== PA5494 (DUF2782 domain-containing protein), Pseudomonas aeruginosa [Q9HT79] ==

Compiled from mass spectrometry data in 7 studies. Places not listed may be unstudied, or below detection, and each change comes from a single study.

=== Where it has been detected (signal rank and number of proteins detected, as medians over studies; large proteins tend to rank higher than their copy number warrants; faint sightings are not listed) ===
- cultured cells; rank 1200 of 3100 (6 studies, 720 to 1800)
- cultured cells (Pseudomonas aeruginosa with Pseudomonas phage phiKZ); rank 1700 of 3300 (1 study)

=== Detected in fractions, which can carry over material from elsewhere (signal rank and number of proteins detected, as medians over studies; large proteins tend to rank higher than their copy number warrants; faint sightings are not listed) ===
- cultured cells, soluble fraction; rank 660 of 2200 (1 study)

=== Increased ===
- Pseudomonas aeruginosa clinical isolate LESB58 grown in cation-adjusted Mueller-Hinton broth | hydrogen peroxide (2 h) vs untreated 2 h control | 2x (n=4)
- Pseudomonas aeruginosa PAO1 cells | 10 µM D3 vs DMSO | 1.7x (n=4)

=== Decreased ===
- Pseudomonas aeruginosa clinical isolate LESB58 grown in cation-adjusted Mueller-Hinton broth | aztreonam (4 h) vs untreated 4 h control | 2.5x (n=4)
- Pseudomonas aeruginosa clinical isolate LESB58 grown in cation-adjusted Mueller-Hinton broth | piperacillin (4 h) vs untreated 4 h control | 2.2x (n=4)